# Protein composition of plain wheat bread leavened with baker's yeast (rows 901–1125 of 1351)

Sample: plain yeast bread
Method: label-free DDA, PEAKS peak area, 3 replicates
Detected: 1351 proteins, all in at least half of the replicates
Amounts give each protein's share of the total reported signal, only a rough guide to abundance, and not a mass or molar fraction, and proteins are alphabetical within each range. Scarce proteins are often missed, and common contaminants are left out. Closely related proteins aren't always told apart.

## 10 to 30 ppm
A0A3B5Y6R3 (Uncharacterized protein) from Triticum aestivum; ADE3 (C-1-tetrahydrofolate synthase, cytoplasmic) from Saccharomyces cerevisiae; ARO4 (Phospho-2-dehydro-3-deoxyheptonate aldolase, tyrosine-inhibited) from Saccharomyces cerevisiae; ATP5 (ATP synthase subunit 5, mitochondrial) from Saccharomyces cerevisiae; BFR1 (Nuclear segregation protein BFR1) from Saccharomyces cerevisiae; CaM13-7A (Calmodulin) from Triticum aestivum; CAMPLR22A2D_LOCUS123 (Genome assembly chromosome: II) from Triticum aestivum; CAMPLR22A2D_LOCUS1333 (Genome assembly chromosome: II) from Triticum aestivum; CAMPLR22A2D_LOCUS2370 (Genome assembly chromosome: II) from Triticum aestivum; CAT2 (Carnitine O-acetyltransferase, mitochondrial) from Saccharomyces cerevisiae; CFC21_005558 (acetylornithine transaminase) from Triticum aestivum; CFC21_008290 (Phosphotransferase) from Triticum aestivum; CFC21_008402 (Hyaluronan/mRNA-binding protein domain-containing protein) from Triticum aestivum; CFC21_011381 (Cytochrome b5 heme-binding domain-containing protein) from Triticum aestivum; CFC21_013261 (malate dehydrogenase) from Triticum aestivum; CFC21_018316 (Ubiquitin fusion degradation protein) from Triticum aestivum; CFC21_022574 (CBS domain-containing protein) from Triticum aestivum; CFC21_023673 (Desiccation-related protein PCC13-62) from Triticum aestivum; CFC21_023885 (SHSP domain-containing protein) from Triticum aestivum; CFC21_024390 (Polyadenylate-binding protein) from Triticum aestivum; CFC21_028137 (UDP-glucuronate decarboxylase) from Triticum aestivum; CFC21_034603 (Uncharacterized protein) from Triticum aestivum; CFC21_036299 (glutathione transferase) from Triticum aestivum; CFC21_040228 (SHSP domain-containing protein) from Triticum aestivum.
CFC21_040284 (Protein MEMO1) from Triticum aestivum; CFC21_041099 (Uncharacterized protein) from Triticum aestivum; CFC21_042003 (Phytocyanin domain-containing protein) from Triticum aestivum; CFC21_047251 (carbamoyl-phosphate synthase (glutamine-hydrolyzing)) from Triticum aestivum; CFC21_047681 (WSI18 protein) from Triticum aestivum; CFC21_050468 (Ubiquitin-fold modifier 1) from Triticum aestivum; CFC21_051585 (Coatomer subunit gamma) from Triticum aestivum; CFC21_051933 (S1 motif domain-containing protein) from Triticum aestivum; CFC21_056921 (Peptidase A1 domain-containing protein) from Triticum aestivum; CFC21_057296 (Clathrin heavy chain) from Triticum aestivum; CFC21_058254 (VWFA domain-containing protein) from Triticum aestivum; CFC21_058425 (methionine--tRNA ligase) from Triticum aestivum; CFC21_059190 (Uncharacterized protein) from Triticum aestivum; CFC21_059781 (Clp R domain-containing protein) from Triticum aestivum; CFC21_060290 (Germin-like protein) from Triticum aestivum; CFC21_061003 (Protein transport protein Sec24-like CEF) from Triticum aestivum; CFC21_061022 (Uncharacterized protein) from Triticum aestivum; CFC21_061309 (PdxS/SNZ N-terminal domain-containing protein) from Triticum aestivum; CFC21_061418 (Low-temperature-induced 65 kDa protein) from Triticum aestivum; CFC21_061765 (Uncharacterized protein) from Triticum aestivum; CFC21_065197 (Homoserine dehydrogenase) from Triticum aestivum; CFC21_067114 (PCI domain-containing protein) from Triticum aestivum; CFC21_068240 (H15 domain-containing protein) from Triticum aestivum; CFC21_073021 (CCT-beta) from Triticum aestivum.
CFC21_073355 (MBD domain-containing protein) from Triticum aestivum; CFC21_074055 (40S ribosomal protein S15) from Triticum aestivum; CFC21_082735 (MPN domain-containing protein) from Triticum aestivum; CFC21_083078 (Ubiquitin thioesterase OTU) from Triticum aestivum; CFC21_087073 (cellulase) from Triticum aestivum; CFC21_089091 (Aldehyde dehydrogenase domain-containing protein) from Triticum aestivum; CFC21_092266 (Fumarylacetoacetase) from Triticum aestivum; CFC21_095993 (Nucleosome assembly protein) from Triticum aestivum; CFC21_097483 (60S ribosomal protein L31) from Triticum aestivum; CFC21_097893 (RRM domain-containing protein) from Triticum aestivum; CFC21_098793 (AAA+ ATPase domain-containing protein) from Triticum aestivum; CFC21_100695 (Catalase core domain-containing protein) from Triticum aestivum; CFC21_102154 (Aldehyde dehydrogenase domain-containing protein) from Triticum aestivum; CFC21_103468 (Glyceraldehyde 3-phosphate dehydrogenase NAD(P) binding domain-containing protein) from Triticum aestivum; CFC21_104751 (Bifunctional inhibitor/plant lipid transfer protein/seed storage helical domain-containing protein) from Triticum aestivum; CFC21_107719 (Pullulanase) from Triticum aestivum; CFC21_109267 (Co-chaperone protein p23) from Triticum aestivum; CFC21_109270 (Uncharacterized protein) from Triticum aestivum; COX2 (Cytochrome c oxidase subunit 2) from Saccharomyces cerevisiae; DED1 (ATP-dependent RNA helicase DED1) from Saccharomyces cerevisiae; DED81 (Asparagine--tRNA ligase, cytoplasmic) from Saccharomyces cerevisiae; eIF3g (Eukaryotic translation initiation factor 3 subunit G) from Triticum aestivum; ERG13 (Hydroxymethylglutaryl-CoA synthase) from Saccharomyces cerevisiae; ETR1 (Enoyl-[acyl-carrier-protein] reductase, mitochondrial) from Saccharomyces cerevisiae.
GAD1 (Glutamate decarboxylase) from Saccharomyces cerevisiae; GBP-1 (GTP-binding protein) from Triticum aestivum; GTT1 (Glutathione S-transferase 1) from Saccharomyces cerevisiae; GVP36 (Protein GVP36) from Saccharomyces cerevisiae; HCR1 (Eukaryotic translation initiation factor 3 subunit J) from Saccharomyces cerevisiae; HSD11BL (11-beta-hydroxysteroid dehydrogenase-like protein) from Triticum aestivum; HSP150 (Cell wall mannoprotein HSP150) from Saccharomyces cerevisiae; LOC123039083 (H(+)-exporting diphosphatase) from Triticum aestivum; LOC123045995 (Glutaredoxin domain-containing protein) from Triticum aestivum; LOC123054223 (Uncharacterized protein) from Triticum aestivum; LOC123059761 (Heat shock 70 kDa protein mitochondrial) from Triticum aestivum; LOC123061550 (acylaminoacyl-peptidase) from Triticum aestivum; LOC123079844 (PX domain-containing protein) from Triticum aestivum; LOC123080097 (Signal recognition particle subunit SRP72) from Triticum aestivum; LOC123097733 (AAA+ ATPase domain-containing protein) from Triticum aestivum; LOC123110831 (shikimate dehydrogenase (NADP(+))) from Triticum aestivum; LOC123112174 (Aminotransferase class I/classII domain-containing protein) from Triticum aestivum; LOC123121962 (Proton pump-interactor 1) from Triticum aestivum; LOC123147320 (MSP domain-containing protein) from Triticum aestivum; LOC123172059 (Proteasome subunit alpha type) from Triticum aestivum; LOC123189210 (COP9 signalosome complex subunit 8) from Triticum aestivum; LYS21 (Homocitrate synthase, mitochondrial) from Saccharomyces cerevisiae; Mds1 (Small heat shock protein) from Triticum aestivum; MNP1 (Large ribosomal subunit protein bL12m) from Saccharomyces cerevisiae.
P04726 (Alpha/beta-gliadin clone PW1215) from Triticum aestivum; PDI1 (Protein disulfide-isomerase) from Saccharomyces cerevisiae; SFA1 (S-(hydroxymethyl)glutathione dehydrogenase) from Saccharomyces cerevisiae; SOD3.2 (Superoxide dismutase) from Triticum aestivum; SSA3 (Heat shock protein SSA3) from Saccharomyces cerevisiae; TaCQsd1 (alanine transaminase) from Triticum aestivum; THS1 (Threonine--tRNA ligase, cytoplasmic) from Saccharomyces cerevisiae; TIF3 (Eukaryotic translation initiation factor 4B) from Saccharomyces cerevisiae; TPS2 (Trehalose-phosphatase) from Saccharomyces cerevisiae; TSL1 (Trehalose synthase complex regulatory subunit TSL1) from Saccharomyces cerevisiae; VAS1 (Valine--tRNA ligase, mitochondrial) from Saccharomyces cerevisiae; VMA4 (V-type proton ATPase subunit E) from Saccharomyces cerevisiae; ZWF1 (Glucose-6-phosphate 1-dehydrogenase) from Saccharomyces cerevisiae.

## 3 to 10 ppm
A0A3B6NIJ7 (Protein disulfide-isomerase) from Triticum aestivum; ADE6 (Phosphoribosylformylglycinamidine synthase) from Saccharomyces cerevisiae; ALA1 (Alanine--tRNA ligase, mitochondrial) from Saccharomyces cerevisiae; CAMPLR22A2D_LOCUS1603 (Genome assembly chromosome: II) from Triticum aestivum; CAMPLR22A2D_LOCUS4271 (coproporphyrinogen oxidase) from Triticum aestivum; CDC33 (Eukaryotic translation initiation factor 4E) from Saccharomyces cerevisiae; CFC21_006174 (ATP synthase subunit gamma) from Triticum aestivum; CFC21_006460 (Nascent polypeptide-associated complex subunit beta) from Triticum aestivum.
CFC21_007057 (Importin N-terminal domain-containing protein) from Triticum aestivum; CFC21_009248 (Glucose-1-phosphate adenylyltransferase) from Triticum aestivum; CFC21_010687 (histidine--tRNA ligase) from Triticum aestivum; CFC21_010733 (Importin subunit alpha) from Triticum aestivum; CFC21_011987 (AMP deaminase) from Triticum aestivum; CFC21_012431 (CRAL-TRIO domain-containing protein) from Triticum aestivum; CFC21_014022 (Carboxypeptidase) from Triticum aestivum; CFC21_014154 (Hyaluronan/mRNA-binding protein domain-containing protein) from Triticum aestivum.
CFC21_016564 (protein-serine/threonine phosphatase) from Triticum aestivum; CFC21_017136 (Uncharacterized protein) from Triticum aestivum; CFC21_017564 (Pterin-binding domain-containing protein) from Triticum aestivum; CFC21_017721 (UBX domain-containing protein) from Triticum aestivum; CFC21_019278 (Adenosylhomocysteinase) from Triticum aestivum; CFC21_020406 (Clathrin light chain) from Triticum aestivum; CFC21_022777 (Importin N-terminal domain-containing protein) from Triticum aestivum; CFC21_023613 (Ketoreductase domain-containing protein) from Triticum aestivum.
CFC21_023964 (Pterin-binding domain-containing protein) from Triticum aestivum; CFC21_024529 (Armadillo-like repeats domain-containing protein) from Triticum aestivum; CFC21_026552 (Clathrin light chain) from Triticum aestivum; CFC21_030460 (Amine oxidase) from Triticum aestivum; CFC21_034254 (Transcription initiation factor TFIID subunit 15b) from Triticum aestivum; CFC21_038937 (Sucrose-phosphate synthase) from Triticum aestivum; CFC21_041519 (Beta-adaptin-like protein) from Triticum aestivum; CFC21_042181 (Trehalose 6-phosphate phosphatase) from Triticum aestivum.
CFC21_043779 (2-hydroxyacyl-CoA lyase) from Triticum aestivum; CFC21_044743 (Peroxidase) from Triticum aestivum; CFC21_046293 (SHSP domain-containing protein) from Triticum aestivum; CFC21_046359 (Uncharacterized protein) from Triticum aestivum; CFC21_046895 (GTP-binding protein SAR1A) from Triticum aestivum; CFC21_047014 (Cysteine proteinase inhibitor) from Triticum aestivum; CFC21_048972 (CRAL-TRIO domain-containing protein) from Triticum aestivum; CFC21_049546 (GT47_2D) from Triticum aestivum.
CFC21_051558 (Uncharacterized protein) from Triticum aestivum; CFC21_051839 (GST N-terminal domain-containing protein) from Triticum aestivum; CFC21_052629 (Protein transport protein Sec61 subunit beta) from Triticum aestivum; CFC21_058443 (Purple acid phosphatase) from Triticum aestivum; CFC21_059397 (Malectin-like domain-containing protein) from Triticum aestivum; CFC21_060534 (Alanine--tRNA ligase) from Triticum aestivum; CFC21_061438 (SHSP domain-containing protein) from Triticum aestivum; CFC21_062779 (Phosphoserine aminotransferase) from Triticum aestivum.
CFC21_067742 (Phytocyanin domain-containing protein) from Triticum aestivum; CFC21_067930 (Citrate synthase) from Triticum aestivum; CFC21_070116 (Sulfurtransferase) from Triticum aestivum; CFC21_070354 (Mitochondrial import inner membrane translocase subunit) from Triticum aestivum; CFC21_072000 (Glucose-6-phosphate isomerase) from Triticum aestivum; CFC21_072778 (Late embryogenesis abundant protein LEA-2 subgroup domain-containing protein) from Triticum aestivum; CFC21_074920 (Bifunctional inhibitor/plant lipid transfer protein/seed storage helical domain-containing protein) from Triticum aestivum; CFC21_077936 (Protein transport protein SEC23) from Triticum aestivum.
CFC21_079259 (MOSC domain-containing protein) from Triticum aestivum; CFC21_079561 (X8 domain-containing protein) from Triticum aestivum; CFC21_084218 (60S ribosomal protein L31) from Triticum aestivum; CFC21_085027 (Aspartate aminotransferase) from Triticum aestivum; CFC21_085411 (T-complex protein 1 subunit zeta) from Triticum aestivum; CFC21_085819 (RuBisCO large subunit-binding protein subunit beta chloroplastic) from Triticum aestivum; CFC21_087051 (UBA domain-containing protein) from Triticum aestivum; CFC21_090638 (oligopeptidase A) from Triticum aestivum.
CFC21_092243 (DNA damage-inducible protein 1) from Triticum aestivum; CFC21_093717 (Uncharacterized protein) from Triticum aestivum; CFC21_097876 (Activator of Hsp90 ATPase AHSA1-like N-terminal domain-containing protein) from Triticum aestivum; CFC21_099240 (Dolichyl-diphosphooligosaccharide--protein glycosyltransferase 48 kDa subunit) from Triticum aestivum; CFC21_099594 (Bifunctional inhibitor/plant lipid transfer protein/seed storage helical domain-containing protein) from Triticum aestivum; CFC21_102266 (Enhancer of mRNA-decapping protein 4 WD40 repeat region domain-containing protein) from Triticum aestivum; CFC21_103572 (Eukaryotic translation initiation factor 4C) from Triticum aestivum; CFC21_106097 (4-hydroxy-4-methyl-2-oxoglutarate aldolase) from Triticum aestivum.
CFC21_108272 (NADP-dependent oxidoreductase domain-containing protein) from Triticum aestivum; CFC21_109044 (glutamate-1-semialdehyde 2 1-aminomutase) from Triticum aestivum; CPR5 (Peptidyl-prolyl cis-trans isomerase D) from Saccharomyces cerevisiae; CTA1 (Peroxisomal catalase A) from Saccharomyces cerevisiae; DCS1 (m7GpppX diphosphatase) from Saccharomyces cerevisiae; FRS1 (Phenylalanine--tRNA ligase beta subunit) from Saccharomyces cerevisiae; GDH3 (NADP-specific glutamate dehydrogenase 2) from Saccharomyces cerevisiae; GLN4 (Glutamine--tRNA ligase) from Saccharomyces cerevisiae.
HIS4 (Histidine biosynthesis trifunctional protein) from Saccharomyces cerevisiae; HSP101c (Heat shock protein 101) from Triticum aestivum; ILV3 (Dihydroxy-acid dehydratase, mitochondrial) from Saccharomyces cerevisiae; KAR2 (Endoplasmic reticulum chaperone BiP) from Saccharomyces cerevisiae; LOC123051635 (Branched-chain-amino-acid aminotransferase) from Triticum aestivum; LOC123060546 (Phospholipase D) from Triticum aestivum; LOC123085077 (Purple acid phosphatase) from Triticum aestivum; LOC123086285 (Alanine--tRNA ligase) from Triticum aestivum.
LOC123087065 (TOG domain-containing protein) from Triticum aestivum; LOC123087114 (Protein CASP) from Triticum aestivum; LOC123090852 (Uncharacterized protein) from Triticum aestivum; LOC123099269 (Alanine--tRNA ligase) from Triticum aestivum; LOC123102925 (HECT-type E3 ubiquitin transferase) from Triticum aestivum; LOC123111628 (GrpE protein homolog) from Triticum aestivum; LOC123145014 (tripeptidyl-peptidase II) from Triticum aestivum; LOC123147500 (MI domain-containing protein) from Triticum aestivum.
LOC123187500 (Glucose-6-phosphate isomerase) from Triticum aestivum; MAE1 (NAD-dependent malic enzyme, mitochondrial) from Saccharomyces cerevisiae; nad9 (30 kDa subunit of complex I NADH dehydrogenase) from Triticum aestivum; NHP6A (Non-histone chromosomal protein 6A) from Saccharomyces cerevisiae; NHP6B (Non-histone chromosomal protein 6B) from Saccharomyces cerevisiae; NNR2 (ATP-dependent (S)-NAD(P)H-hydrate dehydratase) from Saccharomyces cerevisiae; P10386 (Glutenin, low molecular weight subunit 1D1) from Triticum aestivum; PMI40 (Mannose-6-phosphate isomerase) from Saccharomyces cerevisiae.
PNC1 (Nicotinamidase) from Saccharomyces cerevisiae; PYC2 (Pyruvate carboxylase 2) from Saccharomyces cerevisiae; RLI1 (Translation initiation factor RLI1) from Saccharomyces cerevisiae; RPP1A (Large ribosomal subunit protein P1A) from Saccharomyces cerevisiae; RPS31 (Ubiquitin-ribosomal protein eS31 fusion protein) from Saccharomyces cerevisiae; SIS1 (Protein SIS1) from Saccharomyces cerevisiae; TOM40 (Mitochondrial import receptor subunit TOM40) from Saccharomyces cerevisiae; TOM70 (Mitochondrial import receptor subunit TOM70) from Saccharomyces cerevisiae.
TUB2 (Tubulin beta chain) from Saccharomyces cerevisiae; UBA1 (Ubiquitin-activating enzyme E1 1) from Saccharomyces cerevisiae; VMA5 (V-type proton ATPase subunit C) from Saccharomyces cerevisiae; YPL225W (Protein PBDC1 homolog) from Saccharomyces cerevisiae.